# Taf15 (TAF15 RNA polymerase II, TATA box binding protein (TBP)-associated factor), Mus musculus [Q8BQ46]

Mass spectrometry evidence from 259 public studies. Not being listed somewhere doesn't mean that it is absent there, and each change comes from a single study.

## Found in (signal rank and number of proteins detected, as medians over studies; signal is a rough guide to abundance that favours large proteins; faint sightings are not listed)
- pancreatic cancer cells | no. 120 of 7100 (1 study)
- induced regulatory T cells | no. 180 of 3800 (1 study)
- Hoxb8 progenitor cells | no. 220 of 4800 (1 study)
- spleen B cells | no. 480 of 5900 (2 studies, 440 to 530)
- naive CD8+ T cells | no. 440 of 4700 (2 studies, 290 to 600)
- Hoxb8-derived neutrophils | no. 430 of 3900 (1 study)
- KP-1 cells | no. 450 of 3600 (1 study)
- cytotoxic T cells | no. 730 of 6600 (5 studies, 560 to 2400)
- cancer-associated fibroblasts | no. 710 of 5500 (1 study)
- somites | no. 840 of 7500 (1 study)
- Pfa1 cells | no. 620 of 4100 (1 study)
- anterior presomitic mesoderm | no. 890 of 7500 (1 study)
- blood basophils | no. 640 of 3700 (1 study)
- pancreas | no. 960 of 7900 (1 study)
- CD8+ T cells | no. 900 of 6600 (8 studies, middle half 380 to 2500)
- microglia | no. 880 of 5800 (4 studies, 460 to 1600)
- Renca cells | no. 370 of 920 (1 study)
- posterior presomitic mesoderm | no. 1000 of 7400 (1 study)
- immortalized bone marrow-derived macrophages | no. 690 of 3200 (2 studies, 610 to 780)
- cortical projection neurons | no. 520 of 1400 (1 study)
- MH22a cells | no. 1100 of 6300 (1 study)
- KPK cells | no. 880 of 3700 (1 study)
- mIMCD-3 cells | no. 1000 of 4700 (1 study)
- neural stem cells | no. 890 of 3400 (1 study)
- BV-2 cells | no. 1300 of 7100 (2 studies, 970 to 1600)
- cortical cultures | no. 530 of 1100 (1 study)
- iKras PDAC cells | no. 1200 of 5100 (1 study)
- reticulocytes | no. 850 of 2500 (1 study)
- hematopoietic progenitor cells | no. 1400 of 6600 (1 study)
- primary myoblasts | no. 1200 of 5000 (2 studies, 1100 to 1400)
- cultured microglia | no. 1500 of 7000 (1 study)
- LM3 cells | no. 1300 of 5800 (1 study)
- cultured hippocampal neurons | no. 1200 of 4400 (1 study)
- astrocytes | no. 1400 of 6200 (1 study)
- IMG microglial cells | no. 1700 of 7700 (2 studies, 1400 to 1900)
- Th2 cells | no. 1600 of 7200 (2 studies, 1400 to 1900)
- intestine | no. 1700 of 7600 (3 studies, 1600 to 3800)
- retinal progenitor cells | no. 1400 of 4700 (1 study)
- kidney medullary cells | no. 1300 of 4200 (1 study)
- marginal zone B cells | no. 1400 of 4900 (1 study)
- splenic marginal zone B cells | no. 1400 of 4900 (1 study)
- 3T3-L1 adipocytes | no. 1200 of 3000 (1 study)
- mesangial cells | no. 1300 of 3500 (1 study)
- blood myeloid cells | no. 1700 of 6000 (1 study)
- CD4+ T cells | no. 1800 of 6300 (8 studies, middle half 1400 to 2300)
- fibroblasts | no. 1800 of 6400 (2 studies, 1700 to 1900)
- Ba/F3 cells | no. 1600 of 4900 (3 studies, 790 to 3000)
- gastruloids | no. 1600 of 5000 (1 study)
- reprogrammed hepatocytes | no. 1400 of 3800 (1 study)
- liver sinusoidal endothelial cells | no. 1900 of 6500 (1 study)
- CT26 cells | no. 1100 of 2100 (1 study)
- peritoneal exudate cells | no. 1600 of 4700 (1 study)
- hippocampal neurons | no. 2100 of 8000 (1 study)
- naive CD4+ T cells | no. 1300 of 3100 (1 study)
- embryonic fibroblasts | no. 1800 of 5400 (10 studies, middle half 1200 to 2500)
- blood progenitor cells | no. 2300 of 8300 (1 study)
- liver | no. 1800 of 5200 (28 studies, middle half 1400 to 2900)
- B cells | no. 2100 of 6800 (2 studies, 780 to 3500)
- C2C12 cells | no. 2200 of 7200 (1 study)
- intestinal epithelial cells | no. 2200 of 7300 (1 study)
- glomerular endothelial cells | no. 1700 of 4000 (1 study)
- muscle | no. 1600 of 3500 (1 study)
- tendon | no. 1300 of 2300 (1 study)
- pluripotent stem cells | no. 2200 of 7000 (1 study)
- AML12 cells | no. 1600 of 3700 (1 study)
- podocytes | no. 1600 of 3500 (1 study)
- lineage-negative bone marrow cells | no. 1700 of 4000 (1 study)
- RAW264.7 cells (Mus musculus with Streptococcus suis) | no. 1500 of 2800 (1 study)
- pancreatic epithelial cells | no. 2000 of 5400 (1 study)
- embryonic stem cells | no. 2000 of 4800 (13 studies, middle half 1500 to 2200)
- CGR8 cells | no. 2200 of 6000 (1 study)
- bone marrow monocytes | no. 1900 of 4100 (1 study)
- mast cells | no. 2400 of 6600 (1 study)
- femur | no. 2300 of 6200 (1 study)
- brain endothelial cells | no. 2100 of 4900 (4 studies, 1800 to 5000)
- glomerulus | no. 2700 of 7400 (2 studies, 1700 to 3600)
- embryonic cerebral cortex | no. 2500 of 6200 (2 studies, 2100 to 2800)
- NCU10K cells | no. 1900 of 3600 (1 study)
- AML cells | no. 2400 of 5600 (1 study)
- primary neurons | no. 3000 of 9200 (1 study)
- cortical neurons | no. 2600 of 6500 (4 studies, 1500 to 3300)
- MIN6 cells | no. 2400 of 5600 (2 studies, 1800 to 3100)
- spermatogonia | no. 2200 of 4600 (1 study)
- pelvis | no. 2500 of 6100 (1 study)
- kidney | no. 2800 of 7400 (6 studies, 1700 to 4400)
- forearm bone | no. 2600 of 6400 (1 study)
- oocytes | no. 2100 of 3900 (2 studies, 1300 to 2900)
- retina | no. 2200 of 4500 (3 studies, 1400 to 3000)
- intestinal crypts | no. 2100 of 4100 (1 study)
- hepatocytes | no. 2800 of 7100 (2 studies, 2100 to 3500)
- osteoclasts | no. 2000 of 3400 (1 study)
- distal colon | no. 2700 of 6000 (1 study)
- lymph node T cells | no. 3000 of 7000 (1 study)
- proximal colon | no. 2700 of 5900 (1 study)
- ileum | no. 2800 of 6100 (1 study)
- T cells | no. 2600 of 5100 (2 studies, 2400 to 2700)
- bone marrow inflammatory monocytes | no. 2900 of 6700 (1 study)
- bone marrow-derived macrophages | no. 2900 of 6200 (3 studies, 800 to 3500)
- neocortex | no. 2600 of 5100 (1 study)
- preosteoclasts | no. 2700 of 5600 (1 study)
- pancreatic islets | no. 2800 of 5900 (3 studies, 920 to 3300)
- right ventricle | no. 2600 of 4900 (1 study)
- colon | no. 2200 of 3400 (3 studies, 2000 to 3800)
- neural progenitor cells | no. 2900 of 6300 (1 study)
- back skin | no. 2200 of 3600 (1 study)
- hippocampus | no. 2700 of 5200 (5 studies, 480 to 4300)
- bEnd.3 cells | no. 2800 of 5600 (1 study)
- bone marrow neutrophils | no. 2200 of 3400 (1 study)
- synovial fluid cells | no. 2100 of 3100 (1 study)
- left ventricle | no. 2600 of 4800 (1 study)
- spleen | no. 3400 of 7900 (4 studies, 2100 to 3500)
- preCFU-E bone marrow progenitors | no. 2500 of 4400 (1 study)
- hypothalamus | no. 3100 of 6700 (2 studies, 2300 to 4000)
- spinal cord neural stem cells | no. 2800 of 5400 (1 study)
- preMegE bone marrow progenitors | no. 2500 of 4200 (1 study)
- peritoneal mast cells | no. 2600 of 4700 (1 study)
- Hoxb8-derived macrophages | no. 2800 of 5100 (2 studies, 2600 to 3000)
- embryo | no. 3000 of 5700 (1 study)
- head | no. 3000 of 5800 (1 study)
- hepatoma cells | no. 3700 of 8600 (1 study)
- liver endothelial cells | no. 2600 of 4100 (1 study)
- dentate gyrus | no. 2800 of 4700 (1 study)
- testis | no. 3500 of 7200 (4 studies, 2000 to 5200)
- lung fibroblasts | no. 3400 of 7100 (1 study)
- heart | no. 2900 of 4800 (5 studies, 2000 to 4900)
- LLC cells | no. 3100 of 5500 (1 study)
- gonadal white adipocytes | no. 3700 of 7600 (1 study)
- ML-1 cells | no. 3600 of 7000 (1 study)
- aorta | no. 3000 of 4800 (1 study)
- thalamus | no. 4100 of 8800 (1 study)
- stomach | no. 4000 of 8000 (2 studies)
- heart left ventricle | no. 3200 of 5100 (1 study)
- forebrain | no. 3900 of 7600 (1 study)
- Hepa 1-6 cells | no. 3100 of 4500 (1 study)
- NSC-34 cells | no. 3700 of 6300 (1 study)
- brain | no. 3800 of 6900 (9 studies, middle half 3300 to 4400)
- kidney tubules | no. 3500 of 5600 (1 study)
- cerebellum | no. 3800 of 6700 (2 studies, 3000 to 4700)
- cortical astrocytes | no. 3800 of 6500 (1 study)
- lung | no. 4000 of 6800 (6 studies, 1700 to 5300)
- N9 microglia | no. 3800 of 6300 (1 study)
- B16 cells | no. 3600 of 5600 (1 study)
- skin fibroblasts | no. 3600 of 5400 (1 study)
- cerebral cortex | no. 4400 of 7000 (3 studies, 3800 to 4600)
- spinal cord stem cell cultures | no. 4600 of 7700 (1 study)
- thoracic aorta | no. 4800 of 7900 (1 study)
- peritoneal macrophages | no. 4700 of 6800 (1 study)

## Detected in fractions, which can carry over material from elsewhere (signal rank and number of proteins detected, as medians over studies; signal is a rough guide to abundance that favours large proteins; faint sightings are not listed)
- liver, nucleus | no. 170 of 2800 (1 study)
- liver, pericentric heterochromatin | no. 160 of 2100 (1 study)
- iKras PDAC cells, RNA-bound proteins (OOPS interface) | no. 200 of 2200 (1 study)
- embryonic stem cells, nucleus | no. 390 of 4900 (2 studies, 310 to 470)
- embryonic stem cells, chromatin | no. 450 of 5400 (2 studies, 140 to 760)
- embryonic fibroblasts, chromatin gradient fraction 4 | no. 370 of 1900 (1 study)
- liver, nuclear extract | no. 710 of 6500 (1 study)
- C2C12 cells, nucleus | no. 670 of 5800 (1 study)
- brain, nucleus | no. 530 of 3100 (1 study)
- kidney, nuclear extract | no. 920 of 7200 (1 study)
- brain, pericentric heterochromatin | no. 610 of 2800 (1 study)
- pachytene/diplotene/diakinesis spermatocytes, chromatin | no. 590 of 2000 (1 study)
- J774 macrophages, light membranes | no. 800 of 3100 (1 study)
- striatum, synaptosomes | no. 1500 of 7800 (1 study)
- liver, post-nuclear supernatant | no. 1100 of 3800 (1 study)
- early differentiated embryonic stem cells, chromatin | no. 1100 of 4200 (1 study)

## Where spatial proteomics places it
- nucleus, including nuclear pore complex | cortical neurons

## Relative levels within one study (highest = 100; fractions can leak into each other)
- liver pericentric heterochromatin 100, liver nucleus 100, brain nucleus 25, brain pericentric heterochromatin 15
- microglia 100, cultured microglia 18, BV-2 cells 15
- liver 100, kidney 66, brain 45

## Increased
- primary B cells from mouse lymph nodes; activated vs naive: 3-fold (n=3)
- CD19+ B cells sorted from lymph nodes of adult C57BL/6 mice; LPS and IL-4 (24 h) vs naive: 1.5-fold (n=3)
- B cells purified from lymph nodes of adult C57BL/6 mice; anti-CD40 (40 h) vs naive: 1.7-fold (n=3)
- single pre-implantation mouse embryos; FOXO inhibitor vs none, both under mTOR inhibitor for 5 days: 1.5-fold (n=4)
- heart tissue of mice; heterozygous Chchd10 mutant knock-in vs wild type: 2.2-fold (n=4)
- intestinal epithelial cells isolated from the colon of mice; wild-type Citrobacter rodentium infection vs uninfected: 1.7-fold (n=2)
- Slc33a1 knockout KPK mouse lung cancer cells; Slc33a1 knockout with empty vector vs Slc33a1 cDNA add-back: 1.4-fold (n=3)
- livers of adult female mice after 24 h fasting; hepatocyte Tsc1 knockout with RagA GTP vs wild type: 1.3-fold (n=4)
- allograft tumors of mouse melanoma cells grown in C57BL/6 mice; Ndufs4 knockout vs non-targeting control: 1.3-fold (n=4)
- SILAC heavy-labelled mouse MIN6 insulinoma cells; obese-mouse adipocyte EVs (ultracentrifugation) vs vehicle: 1.7-fold (n=4)
- conditioned medium of cultured pancreatic cancer cells derived from KPCP mouse tumors; BB94 vs DMSO: 1.6-fold (n=3)

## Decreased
- cultured Kras-driven mouse cancer cells (PMXS vector control line); interferon gamma vs untreated: 1.6-fold (n=3)
- primary CD4+ T cells from mice transduced with an empty vector; CD3/CD28 activation for 24 h vs non-stimulated, empty vector: 1.6-fold (n=4)
- primary CD4+ T cells from mice transduced with an empty vector; CD3/CD28 activation for 48 h vs non-stimulated, empty vector: 2-fold (n=4)
- distal colon of mice; treated vs untreated: 1.5-fold (n=8)
- mouse embryonic fibroblasts and early iPSC colonies during reprogramming with Yamanaka factors; day 3 vs day 0 of reprogramming, wild-type: 1.6-fold (n=3)
- quiescent primary lung fibroblasts from mice, grown to confluence in culture; 32 °C vs 37 °C, both in 350 mOsm/l medium: 1.6-fold (n=2)
- oocytes isolated from mouse ovaries; postnatal day 5 vs day 2: 2-fold (n=6)
- oocytes isolated from mouse ovaries; postnatal day 10 vs day 5: 1.9-fold (n=6)
- oocytes isolated from mouse ovaries; postnatal day 15 vs day 10: 4.9-fold (n=6)
- quadriceps muscle of young mice; voluntary wheel running vs sedentary, female mice at ZT16: 1.6-fold (n=3)

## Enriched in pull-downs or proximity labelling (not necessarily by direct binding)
- brain tissue of wild-type and R6/2 Huntington's disease model mice, co-immunoprecipitation; anti-RBM5 rabbit antibody pull-down vs no-antibody control, wild type: 5.2-fold (n=4)
- chromatin immunoprecipitates from formaldehyde-crosslinked lung of C57BL/6N mice; BMAL1 pull-down vs IgG control, ZT4: 2.2-fold (n=3)
- nucleic acid affinity pull-downs from lysates of mouse RAW 264.7 macrophages; poly(A:U) vs poly(U): 3.5-fold (n=4)
- nucleic acid affinity pull-downs from lysates of mouse RAW 264.7 macrophages; double-stranded ISD vs single-stranded ISD DNA: 220-fold (n=4)
- nucleic acid affinity pull-downs from lysates of mouse RAW 264.7 macrophages; RNA:ISD hybrid vs single-stranded ISD DNA: 240-fold (n=4)
- nucleic acid affinity pull-downs from lysates of mouse RAW 264.7 macrophages; 5' cap0 ssRNA vs 5' hydroxyl ssRNA: 3.1-fold (n=4)

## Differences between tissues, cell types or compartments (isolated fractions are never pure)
- Mus musculus; brain capillary fraction vs whole brain lysate: 3.3-fold higher (n=4)
- Mus musculus; isolated brain endothelial cells vs full brain tissue: 2.5-fold higher (n=4)
- FACS-sorted cells from mouse embryonic stem cell-derived gastruloids; BFP-positive vs reporter-negative cells: 1.6-fold lower (n=3)
- Mus musculus; kidney vs brain: 1.4-fold higher (n=2)
- Mus musculus; liver vs brain: 2.2-fold higher (n=2)
- Mus musculus nuclear extract; lung vs liver, ZT7: 7.1-fold lower (n=3)
- Mus musculus nuclear extract; lung vs liver, ZT10: 2.5-fold lower (n=3)

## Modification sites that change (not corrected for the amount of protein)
- S287 phosphorylation (Q8BQ46): cultured hippocampal neurons from mouse embryos (DIV21); high KCl (56 mM, 5 min) vs low KCl (5.6 mM, 5 min): 2.9-fold higher (n=4)
- S287 phosphorylation (Q8BQ46): hippocampus of adult male C57BL/6N mice; pilocarpine-induced status epilepticus vs mock treatment, both 4 h after, diazepam given to both: 1.4-fold lower (n=4)
- S373 phosphorylation (Q8BQ46): 3T3-L1 adipocytes differentiated in culture from fibroblasts; insulin stimulation vs no insulin, both untreated: quantified only in control insulin (n=4)
- S373 phosphorylation (Q8BQ46): mouse 3T3-L1 adipocytes differentiated in culture; insulin (100 nM, 10 min) vs no insulin, in control cells: 4.4-fold higher (n=6)
- S373 phosphorylation (Q8BQ46): mouse 3T3-L1 adipocytes differentiated in culture; insulin (100 nM, 10 min) vs no insulin, in dexamethasone-treated cells: 3.5-fold higher (n=4)
- S373 phosphorylation (Q8BQ46): mouse 3T3-L1 adipocytes differentiated in culture; insulin (100 nM, 10 min) vs no insulin, in TNF-treated cells: 3.3-fold higher (n=4)
- S373 phosphorylation (Q8BQ46): mouse 3T3-L1 adipocytes differentiated in culture; insulin (100 nM, 10 min) vs no insulin, in MPQ-treated cells: 5.6-fold higher (n=4); this study has 2 more such comparisons
- S512 phosphorylation (Q8BQ46): mouse 3T3-L1 adipocytes differentiated in culture; dexamethasone vs untreated, both unstimulated: 4.3-fold higher (n=4)
- S512 phosphorylation (Q8BQ46): mouse 3T3-L1 adipocytes differentiated in culture; TNF vs untreated, both unstimulated: 5.9-fold higher (n=4)